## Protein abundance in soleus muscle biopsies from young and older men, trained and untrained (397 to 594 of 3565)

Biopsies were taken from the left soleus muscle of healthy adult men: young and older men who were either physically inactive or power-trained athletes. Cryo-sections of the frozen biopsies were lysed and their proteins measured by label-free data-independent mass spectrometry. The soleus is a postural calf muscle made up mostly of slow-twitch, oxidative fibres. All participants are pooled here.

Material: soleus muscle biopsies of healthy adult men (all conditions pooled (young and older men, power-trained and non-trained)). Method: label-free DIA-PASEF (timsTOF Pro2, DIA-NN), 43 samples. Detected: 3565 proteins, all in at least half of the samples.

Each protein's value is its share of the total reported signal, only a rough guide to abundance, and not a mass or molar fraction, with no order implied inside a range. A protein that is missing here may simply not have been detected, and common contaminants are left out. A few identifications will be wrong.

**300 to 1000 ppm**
ACTBL2; ANXA7; BDH1; C3; CAVIN4; CNRIP1; COQ6; COX6B1; CPT1B; DPYSL3; DUSP3; EEF1D; FLNA; FTH1; GBE1.
HAGH; HK1; HSPG2; KIF5B; LRPPRC; MAP4; MTHFD1; NDUFA5; NDUFB9; OBSCN; PFKL; PPIF; PPP1CB; PSMB6; RAB7A.
SLMAP; TST.

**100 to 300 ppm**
ACO1; ACOT13; ACP1; AFG3L2; ALDH1B1; ALDH3A2; ALDH7A1; ALDOC; ANXA1; ANXA11; ANXA3; APEH; ARHGDIA; ATP5MJ; AZGP1; BAG3; BCAT2; BZW2; C1QBP; CACNA1S; CAMK2D; CAND2; CANX; CAPN1; CAPN3.
CAVIN2; CCDC9; CD36; CDC37; CDH13; CMPK1; CNDP2; CNOT3; COL1A1; COL1A2; COQ10A; COQ3; COQ7; CORO6; COX5A; CPT2; CRYZ; DDB1; DNAJB4; DSP; DYSF; EIF4B; ENDOG; FAM120A; FECH.
FHL3; FHOD1; FUNDC2; GC; GDI1; GLOD4; GPX4; GSR; HIBADH; HINT1; HNRNPU; HSD17B8; HSPB3; IARS2; IDH1; IDH3B; IDH3G; IGHG4; IMPA1; IMPA2; IVD; JPH1; JSRP1; KYAT3; LACTB.
LAMC1; LGALS1; LMNB2; LMOD3; LRRC47; LTA4H; LYZ; MACROH2A1; MAOB; MAP3K20; MAPT; ME1; MRPS30; MSN; MT-ND4; MTARC2; MUSTN1; MYH9; MYPN; NDUFB1; NDUFB4; NDUFB7; NRAP; NSFL1C; OPA1.
ORM1; PBXIP1; PCMT1; PHPT1; PLIN3; PLS3; PRELP; PROB1; PSMA4; PSMA5; PSMA6; PSMB2; PSMB4; PSMB5; PSMC2; PSMC4; PSMD13; PTGR2; PTPA; PURA; RACK1; RAD23A; RDX; RPL10; RPL10A.
RPL23A; RPL27A; RPL6; RPL7A; RPS14; RPS18; RPS25; RPS28; RPS9; RYR1; S100A4; S100A8; S100A9; SAR1B; SBDS; SCCPDH; SERPINA3; SERPINB6; SGCD; SGCG; SIRT5; SNTA1; SSBP1; SUCLG2; TAGLN.
TBCB; TGFBI; THOP1; TMEM11; TOR1AIP1; TRAK1; TUBA8; TXLNB; UBE2L3; UBE2M; UCHL3; USO1; USP14; USP5; VAPA; YWHAH.